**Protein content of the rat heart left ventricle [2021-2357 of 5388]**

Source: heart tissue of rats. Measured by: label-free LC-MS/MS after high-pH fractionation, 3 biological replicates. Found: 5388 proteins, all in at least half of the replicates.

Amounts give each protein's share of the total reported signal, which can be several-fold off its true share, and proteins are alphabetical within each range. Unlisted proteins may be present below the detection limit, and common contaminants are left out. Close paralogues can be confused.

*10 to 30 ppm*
gene	accession	description
Aars2	ENSRNOP00000037568	alanyl-tRNA synthetase 2, mitochondrial
Abcf2	ENSRNOP00000067893	ATP-binding cassette, subfamily F (GCN20), member 2
Abcf3	ENSRNOP00000002327	ATP-binding cassette, subfamily F (GCN20), member 3
Acbd3	ENSRNOP00000004293	acyl-CoA binding domain containing 3
Acot11	ENSRNOP00000010396	acyl-CoA thioesterase 11
Actl6a	ENSRNOP00000015460	actin-like 6A
Actr10	ENSRNOP00000010300	actin-related protein 10 homolog (S. cerevisiae)
Adprhl2	ENSRNOP00000014586	ADP-ribosylhydrolase like 2
Adrm1	ENSRNOP00000010087	adhesion regulating molecule 1
Afdn	ENSRNOP00000029044	myeloid/lymphoid or mixed-lineage leukemia (trithorax homolog, Drosophila)
Agfg1	ENSRNOP00000021309	ArfGAP with FG repeats 1
Ahcyl1	ENSRNOP00000059145	adenosylhomocysteinase-like 1
Alpk2	ENSRNOP00000043873	alpha-kinase 2
Alpl	P08289	Alkaline phosphatase, tissue-nonspecific isozyme
Alyref	ENSRNOP00000051838	Aly/REF export factor
Ano10	ENSRNOP00000029074	anoctamin 10
Anp32e	Q5XIE0	Acidic leucine-rich nuclear phosphoprotein 32 family member E
Ap1m1	ENSRNOP00000019350	adaptor-related protein complex 1, mu 1 subunit
Apmap	ENSRNOP00000043524	adipocyte plasma membrane associated protein
Arf4	P61751	ADP-ribosylation factor 4
Arf5	ENSRNOP00000010429	ADP-ribosylation factor 5
Arfgap2	Q3MID3	ADP-ribosylation factor GTPase-activating protein 2
Arfgef1	ENSRNOP00000007766	ADP-ribosylation factor guanine nucleotide-exchange factor 1(brefeldin A-inhibited)
Arfgef2	Q7TSU1	Brefeldin A-inhibited guanine nucleotide-exchange protein 2
Arhgef1	ENSRNOP00000059325	Rho guanine nucleotide exchange factor (GEF) 1
Arhgef7	ENSRNOP00000043761	Rho guanine nucleotide exchange factor (GEF) 7
Arih1	ENSRNOP00000013581	ariadne RBR E3 ubiquitin protein ligase 1
Armc10	B1WBW4	Armadillo repeat-containing protein 10
Arpc5	ENSRNOP00000061516	actin related protein 2/3 complex, subunit 5
Asap2	ENSRNOP00000057153	ArfGAP with SH3 domain, ankyrin repeat and PH domain 2
Atl3	ENSRNOP00000063444	atlastin GTPase 3
Atp13a1	ENSRNOP00000015247	ATPase type 13A1
Atp6v1c1	Q5FVI6	V-type proton ATPase subunit C 1
Atp6v1f	ENSRNOP00000009737	ATPase, H transporting, lysosomal V1 subunit F
Atpaf1	ENSRNOP00000013533	ATP synthase mitochondrial F1 complex assembly factor 1
Atxn2l	ENSRNOP00000059876	ataxin 2-like
Azgp1	ENSRNOP00000001801	alpha-2-glycoprotein 1, zinc-binding
Bag2	ENSRNOP00000016948	Bcl2-associated athanogene 2
Bag5l1	ENSRNOP00000015333	BCL2-associated athanogene 5
Bche	ENSRNOP00000013279	butyrylcholinesterase
Bclaf1	ENSRNOP00000042360	BCL2-associated transcription factor 1
Birc6	ENSRNOP00000006830	baculoviral IAP repeat-containing 6
Bnip1	ENSRNOP00000028173	BCL2/adenovirus E1B interacting protein 1
Bnip3	ENSRNOP00000023477	BCL2/adenovirus E1B interacting protein 3
Brcc3	B2RYM5	Lys-63-specific deubiquitinase BRCC36
Bzw1	Q6P7P5	eIF5-mimic protein 2
C8b	P55314	Complement component C8 beta chain
Cacna1c	ENSRNOP00000009268	calcium channel, voltage-dependent, L type, alpha 1C subunit
Camk1	ENSRNOP00000033456	calcium/calmodulin-dependent protein kinase I
Ccdc127	ENSRNOP00000017779	coiled-coil domain containing 127
Ccdc25	ENSRNOP00000021621	coiled-coil domain containing 25
Ccdc90b	Q4V897	Coiled-coil domain-containing protein 90B, mitochondrial
Ccdc93	Q5BJT7	Coiled-coil domain-containing protein 93
Cd151	ENSRNOP00000066223	CD151 antigen-like
Cd1d1	ENSRNOP00000022150	CD1d1 molecule
Cd48	ENSRNOP00000006306	Cd48 molecule
Chchd6	ENSRNOP00000023122	coiled-coil-helix-coiled-coil-helix domain containing 6
Clta	P08081	Clathrin light chain A
Cnot1	ENSRNOP00000016563	CCR4-NOT transcription complex, subunit 1
Cnpy2	ENSRNOP00000004895	canopy FGF signaling regulator 2
Coa5	ENSRNOP00000024366	cytochrome C oxidase assembly factor 5
Copg2	ENSRNOP00000038134	coatomer protein complex, subunit gamma 2
Coro1a	Q91ZN1	Coronin-1A
Coro1b	ENSRNOP00000035020	coronin, actin-binding protein, 1B
Coro1c	ENSRNOP00000000886	coronin, actin binding protein 1C
Crppa	Q5S6T3	D-ribitol-5-phosphate cytidylyltransferase
Crym	ENSRNOP00000066476	crystallin, mu
Csnk2b	ENSRNOP00000001123	casein kinase 2, beta polypeptide
Cst3	ENSRNOP00000007175	cystatin C
Ctsa	ENSRNOP00000062425	cathepsin A
Dab2	O88797	Disabled homolog 2
Dars2	Q3KRD0	Aspartate--tRNA ligase, mitochondrial
Dazap1	ENSRNOP00000046032	DAZ associated protein 1
Dcaf11	ENSRNOP00000056736	DDB1 and CUL4 associated factor 11
Ddx19a	ENSRNOP00000024793	DEAD (Asp-Glu-Ala-Asp) box polypeptide 19A
Dera	ENSRNOP00000009998	deoxyribose-phosphate aldolase (putative)
Dffa	ENSRNOP00000063043	DNA fragmentation factor, alpha subunit
Diablo	ENSRNOP00000046476	diablo, IAP-binding mitochondrial protein
Dnajb6	Q6AYU3	DnaJ homolog subfamily B member 6
Drg2	ENSRNOP00000005101	developmentally regulated GTP binding protein 2
Ecm1	ENSRNOP00000028740	extracellular matrix protein 1
Ehhadh	P07896	Peroxisomal bifunctional enzyme
Eif2a	ENSRNOP00000018022	eukaryotic translation initiation factor 2A
Eif2b2	ENSRNOP00000008730	eukaryotic translation initiation factor 2B, subunit 2 beta
Eif6	Q3KRD8	Eukaryotic translation initiation factor 6
Enah	ENSRNOP00000050866	enabled homolog (Drosophila)
ENSRNOG00000027433	ENSRNOP00000013133	aldo-keto reductase family 1, member B10 (aldose reductase)
ENSRNOG00000042170	ENSRNOP00000060931	uncharacterized LOC102554700
ENSRNOG00000046546	ENSRNOP00000019751	Uncharacterized protein
ENSRNOG00000049466	P20759	Ig gamma-1 chain C region
ENSRNOG00000049814	ENSRNOP00000060273	RNA-binding protein 39-like
Epn1	ENSRNOP00000021286	Epsin 1
Eps15	ENSRNOP00000059209	epidermal growth factor receptor pathway substrate 15
Ergic1	ENSRNOP00000005273	endoplasmic reticulum-golgi intermediate compartment (ERGIC) 1
Erp29	P52555	Endoplasmic reticulum resident protein 29
Etl4	ENSRNOP00000064855	enhancer trap locus 4
Fam136a	B0BN94	Protein FAM136A
Fasn	P12785	Fatty acid synthase
Fblim1	ENSRNOP00000040868	filamin binding LIM protein 1
Fbln1	ENSRNOP00000046622	fibulin 1
Fbxw5	ENSRNOP00000049492	F-box and WD repeat domain containing 5
Fdx1	ENSRNOP00000016263	ferredoxin 1
Fermt3	ENSRNOP00000028737	fermitin family member 3
Fhod3	ENSRNOP00000044723	formin homology 2 domain containing 3
Fkbp2	ENSRNOP00000028725	FK506 binding protein 2
Fkbp8	ENSRNOP00000027040	FK506 binding protein 8
Fsd2	ENSRNOP00000026089	fibronectin type III and SPRY domain containing 2
FtsH1	ENSRNOP00000065166	YME1-like 1 ATPase
Fundc1	Q5BJS4	FUN14 domain-containing protein 1
G6pd	ENSRNOP00000053157	glucose-6-phosphate dehydrogenase
Gak	ENSRNOP00000000064	cyclin G associated kinase
Galm	ENSRNOP00000009221	galactose mutarotase (aldose 1-epimerase)
Gapvd1	ENSRNOP00000063504	GTPase activating protein and VPS9 domains 1
Gcat	ENSRNOP00000014173	glycine C-acetyltransferase (2-amino-3-ketobutyrate-coenzyme A ligase)
Gclm	P48508	Glutamate--cysteine ligase regulatory subunit
Gcom1	ENSRNOP00000023153	myocardial zonula adherens protein
Gcs1	ENSRNOP00000011521	mannosyl-oligosaccharide glucosidase
Glrx2	Q6AXW1	Glutaredoxin-2, mitochondrial
Gnao1	P59215	Guanine nucleotide-binding protein G(o) subunit alpha
Gorasp2	ENSRNOP00000036881	golgi reassembly stacking protein 2
Gpat3	Q4V8J4	Glycerol-3-phosphate acyltransferase 3
Gpcpd1	ENSRNOP00000028890	glycerophosphocholine phosphodiesterase GDE1 homolog (S. cerevisiae)
Gpld1	ENSRNOP00000024196	glycosylphosphatidylinositol specific phospholipase D1
Gpx6	ENSRNOP00000055070	glutathione peroxidase 6
Gsk3a	ENSRNOP00000027677	glycogen synthase kinase 3 alpha
Gtpbp1	D2XV59	GTP-binding protein 1
Gtpbp3	Q5PQQ1	5-taurinomethyluridine-[tRNA] synthase subunit GTPB3, mitochondrial
H1-1	D4A3K5	Histone H1.1
Hbq1b	ENSRNOP00000037248	hemoglobin, theta 1
Hcfc1	ENSRNOP00000060327	host cell factor C1
Hdgf	ENSRNOP00000017234	hepatoma-derived growth factor
Higd2a	ENSRNOP00000023515	HIG1 hypoxia inducible domain family, member 2A
Hint3	ENSRNOP00000019047	histidine triad nucleotide binding protein 3
Hmgn2	ENSRNOP00000064333	hypothetical protein LOC100360316
Hnrnpa3	ENSRNOP00000061650	heterogeneous nuclear ribonucleoprotein A3
Hnrnpll	ENSRNOP00000009175	heterogeneous nuclear ribonucleoprotein L-like
Hspa12a	ENSRNOP00000024548	heat shock protein 12A
Hspb8	Q9EPX0	Heat shock protein beta-8
Icam2	ENSRNOP00000034319	intercellular adhesion molecule 2
Igfals	ENSRNOP00000020233	insulin-like growth factor binding protein, acid labile subunit
Ilvbl	ENSRNOP00000036958	ilvB (bacterial acetolactate synthase)-like
Klc4	Q5PQM2	Kinesin light chain 4
Lamp2	P17046	Lysosome-associated membrane glycoprotein 2
Lamtor2	ENSRNOP00000026974	late endosomal/lysosomal adaptor, MAPK and MTOR activator 2
Lamtor4	ENSRNOP00000038361	late endosomal/lysosomal adaptor, MAPK and MTOR activator 4
Lbh	ENSRNOP00000057996	limb bud and heart development
Limd1	B5DEH0	LIM domain-containing protein 1
Lmnb2	ENSRNOP00000022336	lamin B2
Lmo7	ENSRNOP00000036805	LIM domain 7
Lpcat3	Q5FVN0	Lysophospholipid acyltransferase 5
Lrsam1	ENSRNOP00000056931	leucine rich repeat and sterile alpha motif containing 1
Luc7l2	ENSRNOP00000008557	LUC7-like 2 (S. cerevisiae)
Macroh2a1	Q02874	Core histone macro-H2A.1
Mat2b	ENSRNOP00000004269	methionine adenosyltransferase II, beta
Mettl7a	ENSRNOP00000040338	methyltransferase like 7A
Mfn2	ENSRNOP00000059463	mitofusin 2
Mgea5	ENSRNOP00000059568	meningioma expressed antigen 5 (hyaluronidase)
Mlec	Q5FVQ4	Malectin
Mms19	ENSRNOP00000065140	MMS19-like (MET18 homolog, S. cerevisiae)
Mon2	ENSRNOP00000039600	MON2 homolog (S. cerevisiae)
Mpv17	ENSRNOP00000037647	MpV17 mitochondrial inner membrane protein
Mrc1	ENSRNOP00000024736	mannose receptor, C type 1
Mrpl16	Q5M818	Large ribosomal subunit protein uL16m
Mrpl19	ENSRNOP00000009308	mitochondrial ribosomal protein L19
Mrpl32	ENSRNOP00000021433	mitochondrial ribosomal protein L32
Mrpl55	ENSRNOP00000003931	mitochondrial ribosomal protein L55
Mrpl57	ENSRNOP00000063888	mitochondrial ribosomal protein 63
Mrps17	ENSRNOP00000001229	mitochondrial ribosomal protein S17
Mrps18b	ENSRNOP00000001058	mitochondrial ribosomal protein S18B
Mrps24	ENSRNOP00000016207	mitochondrial ribosomal protein S24
Mrps33	ENSRNOP00000036146	mitochondrial ribosomal protein S33
Mrrf	Q5RKI9	Ribosome-recycling factor, mitochondrial
Mt-atp6	P05504	ATP synthase F(0) complex subunit a
Mta2	ENSRNOP00000027141	metastasis associated 1 family, member 2
Mtdh	ENSRNOP00000009989	metadherin
Mthfd1l	ENSRNOP00000026564	methylenetetrahydrofolate dehydrogenase (NADP+ dependent) 1-like
Mtx1	ENSRNOP00000061267	Metaxin 1
Myadm	ENSRNOP00000022264	myeloid-associated differentiation marker
Mycbp	ENSRNOP00000023354	Myc binding protein
Myo1c	ENSRNOP00000028929	myosin IC
Naa10	ENSRNOP00000044568	N(alpha)-acetyltransferase 10, NatA catalytic subunit
Naa38	ENSRNOP00000011456	LSM8 homolog, U6 small nuclear RNA associated
Napg	ENSRNOP00000061787	N-ethylmaleimide-sensitive factor attachment protein, gamma
Nars	ENSRNOP00000024264	asparaginyl-tRNA synthetase
Nbas	ENSRNOP00000009779	neuroblastoma amplified sequence
Nckap1	ENSRNOP00000059233	NCK-associated protein 1
Ncln	ENSRNOP00000007110	nicalin
Ndrg4	ENSRNOP00000044520	NDRG family member 4
Nedd8	Q71UE8	Ubiquitin-like protein NEDD8
Nek7	D3ZBE5	Serine/threonine-protein kinase Nek7
Nenf	Q6IUR5	Neudesin
Niban1	Q9ESN0	Protein Niban 1
Niban2	B4F7E8	Protein Niban 2
Nisch	ENSRNOP00000032758	nischarin
Nol3	ENSRNOP00000020908	nucleolar protein 3 (apoptosis repressor with CARD domain)
Nos3	ENSRNOP00000013058	nitric oxide synthase 3, endothelial cell
Nrbp1	ENSRNOP00000067241	nuclear receptor binding protein 1
Nt5c1a	ENSRNOP00000020524	5-nucleotidase, cytosolic IA
Ntpcr	ENSRNOP00000026965	nucleoside-triphosphatase, cancer-related
Nudt19	ENSRNOP00000017153	nudix (nucleoside diphosphate linked moiety X)-type motif 19
Nudt3	ENSRNOP00000000581	nudix (nucleoside diphosphate linked moiety X)-type motif 3
Nudt5	ENSRNOP00000023893	nudix (nucleoside diphosphate linked moiety X)-type motif 5
Nup93	Q66HC5	Nuclear pore complex protein Nup93
Optn	ENSRNOP00000045795	optineurin
Osbpl1a	ENSRNOP00000065976	oxysterol binding protein-like 1A
Osgep	Q9WVS2	tRNA N6-adenosine threonylcarbamoyltransferase
Ostf1	ENSRNOP00000016871	osteoclast stimulating factor 1
Otud4	ENSRNOP00000024924	OTU deubiquitinase 4
Pald1	ENSRNOP00000062593	phosphatase domain containing, paladin 1
Parp3	ENSRNOP00000017224	poly (ADP-ribose) polymerase family, member 3
Pars2	Q5M7W7	Probable proline--tRNA ligase, mitochondrial
Pcm1	ENSRNOP00000014202	pericentriolar material 1
Pcmtd1	ENSRNOP00000007769	protein-L-isoaspartate (D-aspartate) O-methyltransferase domain containing 1
Pdxp	ENSRNOP00000064092	pyridoxal (pyridoxine, vitamin B6) phosphatase
Pea15	ENSRNOP00000064962	phosphoprotein enriched in astrocytes 15
Pecam1	ENSRNOP00000044403	platelet/endothelial cell adhesion molecule 1
Pelo	ENSRNOP00000038406	pelota homolog (Drosophila)
Pi4ka	ENSRNOP00000059384	phosphatidylinositol 4-kinase, catalytic, alpha
Pir	Q5M827	Pirin
Pisd	ENSRNOP00000024812	phosphatidylserine decarboxylase
Plcg1	ENSRNOP00000022276	phospholipase C, gamma 1
Plxnd1	ENSRNOP00000033101	plexin D1
Pm20d2	ENSRNOP00000057636	peptidase M20 domain containing 2
Pnkd	ENSRNOP00000049462	paroxysmal nonkinesigenic dyskinesia
Pnpla8	D3ZRC4	Calcium-independent phospholipase A2-gamma
Ppp1ca	P62138	Serine/threonine-protein phosphatase PP1-alpha catalytic subunit
Ppp1r12a	ENSRNOP00000006773	protein phosphatase 1, regulatory subunit 12A
Ppp1r12c	ENSRNOP00000030133	protein phosphatase 1, regulatory subunit 12C
Ppp2r5d	ENSRNOP00000022862	protein phosphatase 2, regulatory subunit B, delta
Ppp2r5e	ENSRNOP00000006755	protein phosphatase 2, regulatory subunit B, epsilon isoform
Prkra	ENSRNOP00000015624	protein kinase, interferon inducible double stranded RNA dependent activator
Prrc2c	ENSRNOP00000036186	proline-rich coiled-coil 2C
Ptrh2	ENSRNOP00000005661	peptidyl-tRNA hydrolase 2
Puf60	ENSRNOP00000053317	poly-U binding splicing factor 60
Rab3a	ENSRNOP00000026392	RAB3A, member RAS oncogene family
Rab3gap2	ENSRNOP00000003216	RAB3 GTPase activating protein subunit 2
Rab5a	ENSRNOP00000067210	Rab5a, member RAS oncogene family-like 1
Rab8a	ENSRNOP00000020748	RAB8A, member RAS oncogene family
Rabep1	ENSRNOP00000050017	rabaptin, RAB GTPase binding effector protein 1
Rabgap1	ENSRNOP00000013378	RAB GTPase activating protein 1
Rad23a	ENSRNOP00000004042	RAD23 homolog A (S. cerevisiae)
Ranbp3	ENSRNOP00000067560	RAN binding protein 3
Rap1gds1	ENSRNOP00000021457	RAP1, GTP-GDP dissociation stimulator 1
Rbm14	ENSRNOP00000066778	RNA binding motif protein 14
Rbp4	P04916	Retinol-binding protein 4
Rcsd1	ENSRNOP00000004387	RCSD domain containing 1
RGD1302996	ENSRNOP00000001077	hypothetical protein MGC:15854
RGD1307830	ENSRNOP00000056732	similar to cDNA sequence BC003331
RGD1565784	ENSRNOP00000040141	
Rnf7	ENSRNOP00000015821	ring finger protein 7
Rp2	ENSRNOP00000051952	retinitis pigmentosa 2 homolog (human)
Rpia	ENSRNOP00000007927	ribose 5-phosphate isomerase A
Rpl36a	P83883	Large ribosomal subunit protein eL42
Rps27l	ENSRNOP00000067129	ribosomal protein S27-like
Rras	D3Z8L7	Ras-related protein R-Ras
Rrm1	ENSRNOP00000064166	ribonucleotide reductase M1
Rtn1	ENSRNOP00000064845	reticulon 1
Sae1	Q6AXQ0	SUMO-activating enzyme subunit 1
Sarnp	Q498U4	SAP domain-containing ribonucleoprotein
Sbds	ENSRNOP00000001190	Shwachman-Bodian-Diamond syndrome
Sco2	ENSRNOP00000060017	SCO cytochrome oxidase deficient homolog 2 (yeast)
Scrn2	Q6AYR8	Secernin-2
Scrn3	ENSRNOP00000025255	secernin 3
Sec16a	ENSRNOP00000060572	SEC16 homolog A (S. cerevisiae)
Sec24d	ENSRNOP00000059031	SEC24 family member D
Sf1	ENSRNOP00000028628	splicing factor 1
Sgta	ENSRNOP00000026960	small glutamine-rich tetratricopeptide repeat (TPR)-containing, alpha
Sh3bgrl	ENSRNOP00000045257	SH3 domain binding glutamate-rich protein like
Slc25a46	Q5EB62	Mitochondrial outer membrane protein SLC25A46
Slc44a2	ENSRNOP00000051322	solute carrier family 44 (choline transporter), member 2
Smarcc2	ENSRNOP00000058649	SWI/SNF related, matrix associated, actin dependent regulator of chromatin, subfamily c, member 2
Smc3	ENSRNOP00000019560	structural maintenance of chromosomes 3
Smim12	D4ACP2	Small integral membrane protein 12
Smtn	ENSRNOP00000026481	smoothelin
Snrnp70	ENSRNOP00000028176	small nuclear ribonucleoprotein 70 (U1)
Snrpa	ENSRNOP00000002053	small nuclear ribonucleoprotein polypeptide A
Snrpb	P17136	Small nuclear ribonucleoprotein-associated protein B
Snrpg	ENSRNOP00000063961	small nuclear ribonucleoprotein G-like
Snx1	ENSRNOP00000022960	sorting nexin 1
Snx12	ENSRNOP00000068200	sorting nexin 12
Snx6	ENSRNOP00000007300	sorting nexin 6
Son	ENSRNOP00000002769	Son DNA binding protein
Spcs2	ENSRNOP00000024772	signal peptidase complex subunit 2 homolog (S. cerevisiae)
Srp54	Q6AYB5	Signal recognition particle subunit SRP54
Srp68	ENSRNOP00000012436	signal recognition particle 68
Steap4	Q4V8K1	Metalloreductase STEAP4
Stim1	ENSRNOP00000027685	stromal interaction molecule 1
Stk38l	ENSRNOP00000002502	serine/threonine kinase 38 like
Strn	ENSRNOP00000006527	striatin, calmodulin binding protein
Tango2	ENSRNOP00000044441	transport and golgi organization 2 homolog (Drosophila)
Tapbp	ENSRNOP00000045630	TAP binding protein (tapasin)
Tatdn1	ENSRNOP00000065137	TatD DNase domain containing 1
Tbcb	ENSRNOP00000066828	tubulin-folding cofactor B-like
Tgfb1i1	ENSRNOP00000051863	transforming growth factor beta 1 induced transcript 1
Thada	ENSRNOP00000032728	thyroid adenoma associated
Thrap3	Q5M7V8	Thyroid hormone receptor-associated protein 3
Timm23	ENSRNOP00000026932	translocase of inner mitochondrial membrane 23 homolog (yeast)
Timm29	ENSRNOP00000012270	similar to hypothetical protein BC011833
Tjp2	ENSRNOP00000062549	tight junction protein 2
Tkfc	Q4KLZ6	Triokinase/FMN cyclase
Tm9sf2	Q66HG5	Transmembrane 9 superfamily member 2
Tmx1	ENSRNOP00000009587	thioredoxin-related transmembrane protein 1
Tmx3	ENSRNOP00000064077	thioredoxin-related transmembrane protein 3
Tnks1bp1	ENSRNOP00000012209	tankyrase 1 binding protein 1
Tomm20	Q62760	Mitochondrial import receptor subunit TOM20 homolog
Tpd52l1	ENSRNOP00000035722	tumor protein D52-like 1
Tpp1	ENSRNOP00000026280	tripeptidyl peptidase I
Trappc5	ENSRNOP00000001327	trafficking protein particle complex 5
Trappc8	ENSRNOP00000021263	trafficking protein particle complex 8
Trip10	ENSRNOP00000063967	thyroid hormone receptor interactor 10
Trip11	ENSRNOP00000007061	thyroid hormone receptor interactor 11
Trmt10c	Q5U2R4	tRNA methyltransferase 10 homolog C
Trove2	ENSRNOP00000004701	TROVE domain family, member 2
Tsc22d4	Q3B8N7	TSC22 domain family protein 4
Tsg101	ENSRNOP00000018194	tumor susceptibility 101
Ttc1	ENSRNOP00000005304	tetratricopeptide repeat domain 1
Ttc19	D4A6D7	Tetratricopeptide repeat protein 19, mitochondrial
Ttc37	ENSRNOP00000058722	tetratricopeptide repeat domain 37
Txndc12	ENSRNOP00000010700	thioredoxin domain containing 12 (endoplasmic reticulum)
U2af1	ENSRNOP00000067005	U2 small nuclear RNA auxiliary factor 1
Uaca	ENSRNOP00000017233	uveal autoantigen with coiled-coil domains and ankyrin repeats
Uap1	ENSRNOP00000055358	UDP-N-acteylglucosamine pyrophosphorylase 1
Uba2	ENSRNOP00000028672	ubiquitin-like modifier activating enzyme 2
Ubl4a	ENSRNOP00000053153	ubiquitin-like 4A
Ubqln1	ENSRNOP00000057944	ubiquilin 1
Ufc1	Q6BBI8	Ubiquitin-fold modifier-conjugating enzyme 1
Umps	ENSRNOP00000002450	uridine monophosphate synthetase
Uqcc1	ENSRNOP00000066461	ubiquinol-cytochrome c reductase complex assembly factor 1
Use1	ENSRNOP00000022650	unconventional SNARE in the ER 1 homolog (S. cerevisiae)
Usp10	ENSRNOP00000022432	ubiquitin specific peptidase 10
Usp4	ENSRNOP00000066449	ubiquitin specific peptidase 4 (proto-oncogene)
Vars2	ENSRNOP00000046565	valyl-tRNA synthetase 2, mitochondrial
Vps13d	ENSRNOP00000022185	vacuolar protein sorting 13 homolog D (S. cerevisiae)
Wdr61	ENSRNOP00000017239	WD repeat domain 61
Xpnpep3	ENSRNOP00000061709	X-prolyl aminopeptidase (aminopeptidase P) 3, putative
Ybx3	ENSRNOP00000007427	Y box binding protein 3
Zc3h15	Q6U6G5	Zinc finger CCCH domain-containing protein 15